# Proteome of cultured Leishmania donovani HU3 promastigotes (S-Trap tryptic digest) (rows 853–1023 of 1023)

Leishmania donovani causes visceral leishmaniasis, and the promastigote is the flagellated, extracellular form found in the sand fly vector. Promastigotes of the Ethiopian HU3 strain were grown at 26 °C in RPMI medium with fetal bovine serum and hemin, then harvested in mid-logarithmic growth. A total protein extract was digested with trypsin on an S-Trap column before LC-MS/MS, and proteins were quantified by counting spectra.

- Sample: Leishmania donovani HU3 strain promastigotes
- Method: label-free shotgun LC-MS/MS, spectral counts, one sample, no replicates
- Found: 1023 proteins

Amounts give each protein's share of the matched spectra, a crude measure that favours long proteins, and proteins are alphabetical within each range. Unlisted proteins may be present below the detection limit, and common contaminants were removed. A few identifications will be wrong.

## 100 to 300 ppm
{"Gene name": "A0A3S5H5T1", "Accession": "A0A3S5H5T1", "Name": "Medium-chain specific acyl-CoA dehydrogenase, mitochondrial"}
{"Gene name": "CGC20_0010", "Accession": "A0A504XDC6", "Name": "HAD ATPase, P-type, IC family protein"}
{"Gene name": "CGC20_0165", "Accession": "A0A3Q8IIY1", "Name": "Proteasome complex subunit Rpn13 ubiquitin receptor family protein"}
{"Gene name": "CGC20_0350", "Accession": "A0A504XBF6", "Name": "Thioredoxin family protein"}
{"Gene name": "CGC20_0630", "Accession": "A0A3S7X8W0", "Name": "ATP synthase subunit D family protein"}
{"Gene name": "CGC20_0840", "Accession": "A0A3S7X8P8", "Name": "Mitochondrial import inner membrane translocase subunit TIM50"}
{"Gene name": "CGC20_10150", "Accession": "A0A3Q8IKD9", "Name": "Radial spoke head protein 9 homolog"}
{"Gene name": "CGC20_10605", "Accession": "A0A504YCX0", "Name": "Hypothetical_protein_conserved"}
{"Gene name": "CGC20_10640", "Accession": "A0A3Q8IDT1", "Name": "Ribulose-phosphate 3-epimerase"}
{"Gene name": "CGC20_11540", "Accession": "A0A504XFD5", "Name": "Ankyrin repeats (3 copies) family protein"}
{"Gene name": "CGC20_11605", "Accession": "A0A504X8Y1", "Name": "Dynein_inediate_chain_1_axonemal/GeneDB:LmjF.24.0 280"}
{"Gene name": "CGC20_11710", "Accession": "A0A504X9M4", "Name": "DNAJ_domain_protein_putative/GeneDB:LmjF.24.0520"}
{"Gene name": "CGC20_12400", "Accession": "A0A3Q8IF11", "Name": "3-oxoacyl-(Acyl-carrier protein) reductase, putative"}
{"Gene name": "CGC20_13080", "Accession": "A0A3Q8II72", "Name": "Leucine Rich Repeat/Leucine Rich repeat, putative"}
{"Gene name": "CGC20_13400", "Accession": "A0A504WYR9", "Name": "Haloacid dehalogenase-like hydrolase family protein"}
{"Gene name": "CGC20_13470", "Accession": "A0A3S7X1G3", "Name": "Copine family protein"}
{"Gene name": "CGC20_14135", "Accession": "A0A504XH20", "Name": "Ribosome-interacting_GTPase_2_putative/GeneDB:Lmj F.35.5310"}
{"Gene name": "CGC20_14145", "Accession": "A0A3S7XA44", "Name": "Lsm12 protein, putative"}
{"Gene name": "CGC20_14700", "Accession": "A0A3Q8IJR7", "Name": "Regulatory subunit of type II PKA R-subunit family protein"}
{"Gene name": "CGC20_14780", "Accession": "A0A504XFU1", "Name": "Uncharacterized protein"}
{"Gene name": "CGC20_15130", "Accession": "A0A3S7X9I7", "Name": "riboflavin kinase"}
{"Gene name": "CGC20_15200", "Accession": "A0A3Q8IPQ3", "Name": "1-alkyl-2-acetylglycerophosphocholine esterase"}
{"Gene name": "CGC20_15725", "Accession": "A0A3S5H5A3", "Name": "Tetratricopeptide repeat family protein"}
{"Gene name": "CGC20_15990", "Accession": "A0A3S7WWL1", "Name": "Cell division protein kinase 2"}
{"Gene name": "CGC20_16335", "Accession": "A0A504Y1U0", "Name": "Uncharacterized protein"}
{"Gene name": "CGC20_17370", "Accession": "A0A504XYC3", "Name": "Coiled-coil domain-containing protein"}
{"Gene name": "CGC20_17550", "Accession": "A0A504XNM0", "Name": "SURF1-like protein"}
{"Gene name": "CGC20_17705", "Accession": "A0A3S5H7C5", "Name": "Hypothetical_protein_conserved"}
{"Gene name": "CGC20_17990", "Accession": "A0A504XRH6", "Name": "Hypothetical_protein_conserved"}
{"Gene name": "CGC20_18100", "Accession": "A0A3Q8IEJ5", "Name": "Actin interacting protein-like protein"}
{"Gene name": "CGC20_18360", "Accession": "A0A3S7WXI1", "Name": "Aldose 1-epimerase family protein"}
{"Gene name": "CGC20_2000", "Accession": "A0A504XNQ9", "Name": "ABC transporter transmembrane region family protein"}
{"Gene name": "CGC20_20905", "Accession": "A0A504XD66", "Name": "glucose-6-phosphate 1-epimerase"}
{"Gene name": "CGC20_21060", "Accession": "A0A3S7X865", "Name": "Cytochrome b5-like Heme/Steroid binding domain containing protein, putative"}
{"Gene name": "CGC20_2310", "Accession": "A0A504XT48", "Name": "Importin-beta N-terminal domain family protein"}
{"Gene name": "CGC20_23225", "Accession": "A0A3S5H652", "Name": "Small ubiquitin protein, putative"}
{"Gene name": "CGC20_23405", "Accession": "A0A3S5H625", "Name": "Histidine phosphatase (Branch 1) family protein"}
{"Gene name": "CGC20_23995", "Accession": "D0VWV0", "Name": "Isochorismatase family protein"}
{"Gene name": "CGC20_24075", "Accession": "A0A3S7WP99", "Name": "V-type proton ATPase subunit"}
{"Gene name": "CGC20_24090", "Accession": "A0A3S5H5M0", "Name": "Methyltransferase domain family protein"}
{"Gene name": "CGC20_24180", "Accession": "A0A3S7WP69", "Name": "Surface antigen-like protein"}
{"Gene name": "CGC20_24520", "Accession": "A0A504XTG4", "Name": "RNA helicase"}
{"Gene name": "CGC20_24880", "Accession": "A0A3S7X2Q8", "Name": "Nucleosome assembly protein (NAP) family protein"}
{"Gene name": "CGC20_2490", "Accession": "Q9Y0E7", "Name": "Adenylate kinase"}
{"Gene name": "CGC20_24975", "Accession": "A0A504XNX0", "Name": "C-8 sterol isomerase-like protein"}
{"Gene name": "CGC20_25450", "Accession": "A0A3Q8IH91", "Name": "Hypothetical_protein_conserved"}
{"Gene name": "CGC20_25530", "Accession": "A0A504Y5N3", "Name": "Ankyrin repeats (3 copies) family protein"}
{"Gene name": "CGC20_2560", "Accession": "A0A504WX62", "Name": "non-specific serine/threonine protein kinase"}
{"Gene name": "CGC20_25910", "Accession": "A0A3S7X286", "Name": "Hypothetical_protein"}
{"Gene name": "CGC20_26015", "Accession": "A0A3S5H7K4", "Name": "Ras family protein"}
{"Gene name": "CGC20_2670", "Accession": "A0A3Q8IFK8", "Name": "non-specific serine/threonine protein kinase"}
{"Gene name": "CGC20_27140", "Accession": "A0A504WVB8", "Name": "Ubiquitin carboxyl-terminal hydrolase"}
{"Gene name": "CGC20_27175", "Accession": "A0A3S7WYW8", "Name": "Electron transfer flavoprotein subunit beta"}
{"Gene name": "CGC20_27380", "Accession": "A0A451EJR0", "Name": "Arginine N-methyltransferase, putative"}
{"Gene name": "CGC20_27410", "Accession": "A0A3S5H547", "Name": "26S protease regulatory subunit, putative"}
{"Gene name": "CGC20_28020", "Accession": "A0A3S7XBA2", "Name": "MORN repeat family protein"}
{"Gene name": "CGC20_28140", "Accession": "A0A504WZF4", "Name": "PH-like domain-containing protein"}
{"Gene name": "CGC20_28935", "Accession": "A0A504X3M2", "Name": "Ribosomal L37ae family protein"}
{"Gene name": "CGC20_29920", "Accession": "A0A504Y176", "Name": "NADH-cytochrome b5 reductase"}
{"Gene name": "CGC20_30240", "Accession": "A0A504XVV3", "Name": "ABC transporter family protein"}
{"Gene name": "CGC20_30965", "Accession": "A0A504WVK8", "Name": "Uncharacterized protein"}
{"Gene name": "CGC20_31140", "Accession": "A0A3S7WRR3", "Name": "S-phase kinase-associated protein, putative"}
{"Gene name": "CGC20_32535", "Accession": "A0A504XC15", "Name": "MEX67-like NTF2-like domain-containing protein"}
{"Gene name": "CGC20_3290", "Accession": "A0A504X0D5", "Name": "Hypothetical_protein_conserved"}
{"Gene name": "CGC20_34320", "Accession": "A0A3Q8IL50", "Name": "DnaJ C terminal domain family protein"}
{"Gene name": "CGC20_34820", "Accession": "A0A3S7X611", "Name": "SNAP protein, putative"}
{"Gene name": "CGC20_35240", "Accession": "A0A3Q8ITR1", "Name": "Kinetoplast DNA-associated protein, putative"}
{"Gene name": "CGC20_35475", "Accession": "A0A504XXY8", "Name": "Methyltransferase domain family protein"}
{"Gene name": "CGC20_35535", "Accession": "A0A3S7WRD8", "Name": "Cilia- and flagella-associated protein 45"}
{"Gene name": "CGC20_35570", "Accession": "A0A3S7WRC6", "Name": "Hypothetical_protein_conserved"}
{"Gene name": "CGC20_35685", "Accession": "A0A3S5H6G7", "Name": "Nuclear transport factor 2"}
{"Gene name": "CGC20_35710", "Accession": "A0A3S7WR72", "Name": "WD domain, G-beta repeat family protein"}
{"Gene name": "CGC20_35845", "Accession": "A0A3S7WR45", "Name": "Mitogen-activated protein kinase"}
{"Gene name": "CGC20_3585", "Accession": "A0A504X906", "Name": "Emp24/gp25L/p24 family/GOLD protein"}
{"Gene name": "CGC20_36060", "Accession": "A0A504XSN2", "Name": "Protein transport protein SEC23"}
{"Gene name": "CGC20_37580", "Accession": "A0A504Y375", "Name": "Mak10 subunit, NatC N(Alpha)-terminal acetyltransferase family protein"}
{"Gene name": "CGC20_37650", "Accession": "A0A3Q8IDZ9", "Name": "Ysine decarboxylase-like protein"}
{"Gene name": "CGC20_37745", "Accession": "A0A504Y285", "Name": "Acyl CoA binding family protein"}
{"Gene name": "CGC20_37865", "Accession": "A0A504Y7U7", "Name": "Uncharacterized protein"}
{"Gene name": "CGC20_38600", "Accession": "A0A504XY66", "Name": "Elongation of fatty acids protein"}
{"Gene name": "CGC20_38830", "Accession": "A0A3S7WSU6", "Name": "HIT domain family protein"}
{"Gene name": "CGC20_3905", "Accession": "A0A504WXY8", "Name": "DnaJ domain family protein"}
{"Gene name": "CGC20_4210", "Accession": "A0A504XSZ9", "Name": "propionyl-CoA carboxylase"}
{"Gene name": "CGC20_4595", "Accession": "A0A504XSF0", "Name": "Ribosome production factor 2 homolog"}
{"Gene name": "CGC20_5765", "Accession": "A0A3Q8IDW7", "Name": "Hypothetical_protein_conserved"}
{"Gene name": "CGC20_5985", "Accession": "A0A504X4D5", "Name": "Tetratricopeptide repeat family protein"}
{"Gene name": "CGC20_6615", "Accession": "A0A3Q8IFX9", "Name": "ADP-ribosylation factor family protein"}
{"Gene name": "CGC20_6625", "Accession": "A0A3Q8IS31", "Name": "sphinganine-1-phosphate aldolase"}
{"Gene name": "CGC20_8210", "Accession": "A0A504XDJ8", "Name": "Histidine phosphatase (Branch 1) family protein"}
{"Gene name": "CGC20_8620", "Accession": "A0A3S5H772", "Name": "Regulator of microtubule dynamics protein 1"}
{"Gene name": "CGC20_8690", "Accession": "A0A3S7WVJ3", "Name": "SPFH domain / Band 7 family protein"}
{"Gene name": "CGC20_9230", "Accession": "A0A3S7WV69", "Name": "Helix-turn-helix family protein"}
{"Gene name": "CGC21_10930", "Accession": "A0A3Q8IF30", "Name": "Acetoin dehydrogenase e3 component-like protein"}
{"Gene name": "CGC21_12190", "Accession": "A0A504X3A6", "Name": "2OG-Fe(II) oxygenase family protein"}
{"Gene name": "CGC21_12500", "Accession": "E9BT92", "Name": "ESCRT-II complex subunit family protein"}
{"Gene name": "CGC21_12520", "Accession": "A0A3S7XAB1", "Name": "ER membrane protein complex subunit 3"}
{"Gene name": "CGC21_12905", "Accession": "A0A504XHB3", "Name": "Ch36-1190 protein"}
{"Gene name": "CGC21_14940", "Accession": "E9BUP0", "Name": "Casein kinase II subunit beta"}
{"Gene name": "CGC21_15100", "Accession": "A0A3Q8IHV7", "Name": "ribose-phosphate diphosphokinase"}
{"Gene name": "CGC21_15470", "Accession": "A0A504XK78", "Name": "NUP50 (Nucleoporin 50 kDa) family protein"}
{"Gene name": "CGC21_19590", "Accession": "A0A3S7X509", "Name": "Hypothetical_protein_conserved"}
{"Gene name": "CGC21_2025", "Accession": "A0A504XGX6", "Name": "Helicase associated domain (HA2) family protein"}
{"Gene name": "CGC21_21655", "Accession": "A0A3S5H7I6", "Name": "Histone H2B"}
{"Gene name": "CGC21_24285", "Accession": "A0A504Y9I9", "Name": "dUTPase family protein"}
{"Gene name": "CGC21_24385", "Accession": "E9B8P6", "Name": "3-beta hydroxysteroid dehydrogenase/isomerase family protein"}
{"Gene name": "CGC21_26720", "Accession": "A0A3S5H7X4", "Name": "Right handed beta helix domain-containing protein"}
{"Gene name": "CGC21_27860", "Accession": "A0A504Y5I1", "Name": "Radial spokehead-like family protein"}
{"Gene name": "CGC21_28000", "Accession": "A0A504XXW8", "Name": "Signal peptide peptidase family protein"}
{"Gene name": "CGC21_28725", "Accession": "A0A504Y3M8", "Name": "aspartyl aminopeptidase"}
{"Gene name": "CGC21_29480", "Accession": "A0A3Q8IBL0", "Name": "Putative HEAT repeat protein family protein"}
{"Gene name": "CGC21_30175", "Accession": "A0A504XJD8", "Name": "DEAD/DEAH box helicase family protein"}
{"Gene name": "CGC21_31190", "Accession": "A0A3Q8IPR6", "Name": "Cdc2-related kinase 6, putative"}
{"Gene name": "CGC21_31855", "Accession": "E9BIB4", "Name": "Peptidase M28 domain-containing protein"}
{"Gene name": "CGC21_31980", "Accession": "A0A504X0K7", "Name": "Uncharacterized protein"}
{"Gene name": "CGC21_3240", "Accession": "A0A504XXI3", "Name": "Peptidase M41 family protein"}
{"Gene name": "CGC21_3255", "Accession": "A0A504XXG5", "Name": "Enoyl-CoA hydratase/isomerase family protein"}
{"Gene name": "CGC21_32670", "Accession": "A0A504XDR3", "Name": "Prefoldin, alpha subunit"}
{"Gene name": "CGC21_32675", "Accession": "A0A504XGT7", "Name": "RESC1/2 CYTH-like domain-containing protein"}
{"Gene name": "CGC21_3410", "Accession": "A0A3Q8IE55", "Name": "RNA recognition motif family protein"}
{"Gene name": "CGC21_34630", "Accession": "A0A504XQ14", "Name": "Uncharacterized protein"}
{"Gene name": "CGC21_34865", "Accession": "A0A504X965", "Name": "Chromatin target of PRMT1 protein C-terminal domain-containing protein"}
{"Gene name": "CGC21_35920", "Accession": "E9BLX7", "Name": "Uncharacterized protein"}
{"Gene name": "CGC21_37185", "Accession": "A0A3Q8IGU5", "Name": "Transcription elongation factor-like protein"}
{"Gene name": "CGC21_37500", "Accession": "A0A3Q8IDV7", "Name": "Acid Phosphatase, putative"}
{"Gene name": "CGC21_7795", "Accession": "E9BSZ5", "Name": "Parkin co-regulated family protein"}
{"Gene name": "CGC21_8610", "Accession": "E9BHL5", "Name": "Uncharacterized protein"}
{"Gene name": "CGC21_9295", "Accession": "A0A3S5H5F7", "Name": "NUDIX domain family protein"}
{"Gene name": "LDBPK_060950", "Accession": "A0A3S5H5T3", "Name": "Hypothetical_protein_conserved"}
{"Gene name": "LDBPK_080470", "Accession": "E9B9F2", "Name": "Uncharacterized protein"}
{"Gene name": "LDBPK_110890", "Accession": "E9BAS7", "Name": "Leucine Rich repeat family protein"}
{"Gene name": "LDBPK_111050", "Accession": "A0A3S5H6J5", "Name": "Pretranslocation protein, alpha subunit, putative"}
{"Gene name": "LDBPK_130620", "Accession": "E9BBD6", "Name": "Ubiquitin-like protein"}
{"Gene name": "LDBPK_140260", "Accession": "E9BBR1", "Name": "VWFA domain-containing protein"}
{"Gene name": "LDBPK_231180", "Accession": "E9BGD6", "Name": "Uncharacterized protein"}
{"Gene name": "LDBPK_282870", "Accession": "A0A3S7X1Y0", "Name": "Serine/threonine-protein phosphatase"}
{"Gene name": "LDBPK_301550", "Accession": "A0A3Q8IBY6", "Name": "Phosphopantothenoylcysteine decarboxylase, putative"}
{"Gene name": "LDBPK_313160", "Accession": "A0A3S7X4Y5", "Name": "Hypothetical_protein_conserved"}
{"Gene name": "LDBPK_313240", "Accession": "E9BN94", "Name": "200 kDa antigen p200"}
{"Gene name": "LDBPK_321420", "Accession": "E9BNP5", "Name": "RNA guanylyltransferase, putative"}
{"Gene name": "LDBPK_333000", "Accession": "E9BPN8", "Name": "Cysteine peptidase, Clan CA, family C51, putative"}
{"Gene name": "LDBPK_350970", "Accession": "A0A3Q8IEY4", "Name": "Cell cycle sequence binding phosphoprotein (RBP33), putative"}
{"Gene name": "LDBPK_355290", "Accession": "E9BT48", "Name": "SAC3/GANP/Nin1/mts3/eIF-3 p25 family, putative"}
{"Gene name": "LDBPK_360250", "Accession": "A0A3S5H813", "Name": "peptidylprolyl isomerase"}
{"Gene name": "LDBPK_365950", "Accession": "E9BUV2", "Name": "CUE domain-containing protein"}
{"Gene name": "LdCL_050013600", "Accession": "A0A3S7WP70", "Name": "Zinc-finger of a C2HC-type, putative"}
{"Gene name": "LdCL_080014400", "Accession": "A0A3S7WQC3", "Name": "Dpy-30 motif containing protein, putative"}
{"Gene name": "LdCL_140018900", "Accession": "A0A3Q8I8X0", "Name": "Uncharacterized protein"}
{"Gene name": "LdCL_160006600", "Accession": "A0A3Q8IAE9", "Name": "50S ribosomal protein L17, putative"}
{"Gene name": "LdCL_200012200", "Accession": "A0A3Q8IA11", "Name": "Uncharacterized protein"}
{"Gene name": "LdCL_210024100", "Accession": "A0A3S7WWQ5", "Name": "Metaxin glutathione S-transferase domain-containing protein"}
{"Gene name": "LdCL_230017700", "Accession": "A0A3S7WXS2", "Name": "Sucrose-6-phosphate hydrolase"}
{"Gene name": "LdCL_230025700", "Accession": "A0A3S7WXY4", "Name": "Uncharacterized protein"}
{"Gene name": "LdCL_270016600", "Accession": "A0A3Q8IDD3", "Name": "Intraflagellar transport protein 88, putative"}
{"Gene name": "LdCL_290014000", "Accession": "A0A3Q8IBE4", "Name": "Guanine deaminase"}
{"Gene name": "LdCL_330011500", "Accession": "A0A3Q8IGQ7", "Name": "Uncharacterized protein"}
{"Gene name": "LdCL_350028700", "Accession": "A0A3S7X9A3", "Name": "Importin 1"}
{"Gene name": "LdCL_350029800", "Accession": "A0A3S7X9E6", "Name": "Fumarylacetoacetate (FAA) hydrolase family, putative"}
{"Gene name": "LdCL_360058800", "Accession": "A0A3Q8IKY2", "Name": "Methylthioribose-1-phosphate isomerase"}
{"Gene name": "LDHU3_11.1380", "Accession": "A0A6J8F9M4", "Name": "Protein_transport_protein_SEC31_putative/GeneDB:L mjF.11.1160"}
{"Gene name": "LDHU3_14.0190", "Accession": "A0A6J8FAP7", "Name": "60S_ribosomal_protein_putative/GeneDB:LmjF.14.015 0"}
{"Gene name": "LDHU3_15.1320", "Accession": "A0A6J8F6S8", "Name": "Ubiquitin-like modifier-activating enzyme 5"}
{"Gene name": "LDHU3_15.1630", "Accession": "A0A6J8FBI7", "Name": "Ubiquitin_hydrolase_putative/GeneDB:LmjF.15.1300"}
{"Gene name": "LDHU3_17.0750", "Accession": "A0A6J8FBH2", "Name": "Hypothetical_protein_conserved"}
{"Gene name": "LDHU3_19.0370", "Accession": "A0A6J8FDI2", "Name": "Intraflagellar_transport_protein_52_putative/Gene DB:LmjF.19.0320"}
{"Gene name": "LDHU3_22.0210", "Accession": "A0A6J8FEJ1", "Name": "Hypothetical_protein_conserved"}
{"Gene name": "LDHU3_25.0800", "Accession": "A0A6J8FHB1", "Name": "Epsin_putative/GeneDB:LmjF.25.0670"}
{"Gene name": "LDHU3_31.0240", "Accession": "A0A6J8FH60", "Name": "Nucleolar_protein_putative/GeneDB:LmjF.31.0190"}
{"Gene name": "LDHU3_34.2120", "Accession": "A0A6J8FR90", "Name": "Mitochondrial import inner membrane translocase subunit TIM50"}
{"Gene name": "LDHU3_35.4900", "Accession": "A0A6J8FRV7", "Name": "Peroxisomal_biogenesis_factor_11_(PEX11)_putative /Pfam:PF05648"}
{"Gene name": "LDHU3_36.5670", "Accession": "A0A6J8FUI5", "Name": "Hypothetical_protein_conserved"}
{"Gene name": "RPL37", "Accession": "P62885", "Name": "Large ribosomal subunit protein eL37"}